Bacillus subtilis ygaD Putative multidrug export ATP-binding/permease protein YgaD

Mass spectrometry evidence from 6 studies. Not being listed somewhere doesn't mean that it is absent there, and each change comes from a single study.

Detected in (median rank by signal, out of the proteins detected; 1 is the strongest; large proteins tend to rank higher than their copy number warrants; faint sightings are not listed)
* spores: #1100 of 1800 (1 study)
* cultured cells: #1200 of 1800 (3 studies, 800 to 1500)
* pellicle biofilm: #1700 of 2500 (1 study)

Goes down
* rsbRA and rsbS stop codons with other stressosome component deletions vs wild type, untreated [Bacillus subtilis PY79 cells with stop codons in rsbRA and rsbS and deletion of other stressosome components vs Bacillus subtilis PY79 wild-type cells]: 1.7x (n=3)
* 20 h vs 8 h of biofilm growth [pellicle biofilm of Bacillus subtilis NCIB 3610]: 4x (n=3)
* 32 h vs 8 h of biofilm growth [pellicle biofilm of Bacillus subtilis NCIB 3610]: 3x (n=3)